## VIT_10s0003g02760 Coatomer subunit zeta in Vitis vinifera

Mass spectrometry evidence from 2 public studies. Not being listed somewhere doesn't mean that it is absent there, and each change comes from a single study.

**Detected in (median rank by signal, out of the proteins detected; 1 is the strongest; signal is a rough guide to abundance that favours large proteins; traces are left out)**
leaf petiole (Vitis vinifera with Grapevine red blotch virus); no. 1500 of 4000 (1 study)
leaf petiole; no. 1700 of 3900 (1 study)
leaf (Vitis vinifera with Grapevine red blotch virus); no. 1600 of 3000 (1 study)

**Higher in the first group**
veraison vs pre-veraison — berry mesocarp of Niagara Rosada grapevine — quantified only in Veraison (n=3)
post-veraison vs pre-veraison — berry mesocarp of Niagara Rosada grapevine — quantified only in Post-veraison (n=3)
post-veraison vs veraison — berry mesocarp of Niagara Rosada grapevine — 2.6-fold (n=3)